# HexCer 18:1;O2/26:0

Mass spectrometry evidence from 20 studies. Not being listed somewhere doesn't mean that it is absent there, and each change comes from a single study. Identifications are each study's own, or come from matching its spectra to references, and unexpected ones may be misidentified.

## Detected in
blood plasma (Homo sapiens) [3 studies]
ear skin (Mus musculus) [2 studies]
basal ganglia (Mus musculus) [2 studies]
cerebellum (Mus musculus) [2 studies]
cerebral cortex (Mus musculus) [2 studies]
hippocampus (Mus musculus) [2 studies]
hypothalamus (Mus musculus) [2 studies]
medulla (Mus musculus) [2 studies]
midbrain (Mus musculus) [2 studies]
olfactory bulb (Mus musculus) [2 studies]
pons (Mus musculus) [2 studies]
thalamus (Mus musculus) [2 studies]
liver (Mus musculus) [2 studies]
Abram cells (Canis lupus familiaris) [1 study]
Angus cells (Canis lupus familiaris) [1 study]
Bliley cells (Canis lupus familiaris) [1 study]
C2 cells (Canis lupus familiaris) [1 study]
CMT12 cells (Canis lupus familiaris) [1 study]
CMT27 cells (Canis lupus familiaris) [1 study]
CTAC cells (Canis lupus familiaris) [1 study]
Den-HSA cells (Canis lupus familiaris) [1 study]
Gracie cells (Canis lupus familiaris) [1 study]
OS24 cells (Canis lupus familiaris) [1 study]
SB cells (Canis lupus familiaris) [1 study]
Tyler1 cells (Canis lupus familiaris) [1 study]
liver (Homo sapiens) [1 study]
urine (Homo sapiens) [1 study]
dermal fibroblasts (Homo sapiens) [1 study]
bone (Homo sapiens) [1 study]
superior frontal white matter (Homo sapiens) [1 study]
superior parietal grey matter (Homo sapiens) [1 study]
superior parietal white matter (Homo sapiens) [1 study]
A375 cells (Homo sapiens) [1 study]
feces (Homo sapiens) [1 study]
MIA PaCa-2 cells (Homo sapiens) [1 study]
dorsolateral prefrontal cortex (Homo sapiens) [1 study]
brain (Mesocricetus auratus) [1 study]
brain (Mus musculus) [1 study]
RAW264.7 cells (Mus musculus) [1 study]

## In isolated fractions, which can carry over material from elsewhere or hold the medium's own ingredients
RAW264.7 cells, dense microsomes (Mus musculus) [1 study]
RAW264.7 cells, mitochondria (Mus musculus) [1 study]
RAW264.7 cells, nucleus (Mus musculus) [1 study]
RAW264.7 cells, plasma membrane (Mus musculus) [1 study]
skeletal muscle, mitochondria (Mus musculus) [1 study]

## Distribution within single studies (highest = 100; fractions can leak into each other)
Mus musculus: medulla 100, pons 89, thalamus 62, midbrain 48, down to olfactory bulb 4

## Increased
cirrhosis vs normal liver histology — blood plasma from adult patients undergoing surgery — 1.9x (n=20)
GOLPH3 silencing vs untreated — human dermal fibroblasts — 1.7x (n=3)
Spade vs wild type at 10 weeks — ear skin of mice at 10 weeks of age — 1.7x (n=3)

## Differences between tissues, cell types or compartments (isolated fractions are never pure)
cerebellum vs cerebral cortex — brain regions of 92-week-old wild-type C57BL/6N mice — 2.2x higher (n=16)
olfactory bulb vs cerebral cortex — brain regions of 92-week-old wild-type C57BL/6N mice — 2.5x lower (n=15)